== Myomesin 2 (Myom2), Rattus norvegicus ==

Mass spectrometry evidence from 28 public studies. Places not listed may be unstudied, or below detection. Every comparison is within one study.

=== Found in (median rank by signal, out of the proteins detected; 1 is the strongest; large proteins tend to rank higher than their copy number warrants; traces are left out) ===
- left atrium — rank 22 of 5600 (1 study)
- right atrium — rank 23 of 5700 (1 study)
- right ventricle — rank 30 of 5300 (1 study)
- left ventricle — rank 36 of 5400 (1 study)
- heart left ventricle — rank 35 of 3300 (5 studies, 9 to 130)
- plantaris muscle — rank 26 of 1100 (1 study)
- heart — rank 58 of 3200 (10 studies, middle half 27 to 110)
- skeletal muscle — rank 61 of 3400 (1 study)
- tibialis anterior muscle — rank 36 of 640 (1 study)
- cardiomyocyte-neuron co-culture — rank 240 of 2500 (1 study)
- cochlea — rank 500 of 2000 (1 study)
- biotube graft — rank 550 of 1600 (1 study)
- atrial cardiomyocytes — rank 1300 of 4400 (1 study)
- testis — rank 2300 of 5600 (1 study)

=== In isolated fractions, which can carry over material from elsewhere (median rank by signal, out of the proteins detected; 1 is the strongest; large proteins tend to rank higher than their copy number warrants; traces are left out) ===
- heart, mitochondria — rank 72 of 790 (1 study)
- right ventricle, mitochondria — rank 230 of 2500 (1 study)

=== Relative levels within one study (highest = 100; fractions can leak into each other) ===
- skeletal muscle 100, kidney 1, testis 1, lung 1

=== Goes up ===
- membrane-enriched fraction of rat L6 myoblast cell line differentiated into myotubes | 3 days of differentiation vs undifferentiated myoblasts | 2.3-fold (n=3)
- membrane-enriched fraction of rat L6 myoblast cell line differentiated into myotubes | 7-day myotubes vs undifferentiated myoblasts | 9.4-fold (n=3)

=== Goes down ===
- neonatal rat ventricular myocytes in culture | Tbx18 transduction vs GFP transduction | 1.5-fold (n=5)

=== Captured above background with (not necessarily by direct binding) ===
- streptavidin pull-downs from adult rat cardiomyocytes expressing Cavβ2b-V5-APEX2, treated with biotin-phenol | biotinylated (+H2O2) vs non-activated (-H2O2) Cavβ2b-APEX2 pull-down | 17-fold (n=3)

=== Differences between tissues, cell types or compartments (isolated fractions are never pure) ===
- Rattus norvegicus | lung vs kidney | 3.3-fold lower (n=4)
- Rattus norvegicus | leg muscle vs kidney | 92-fold higher (n=4)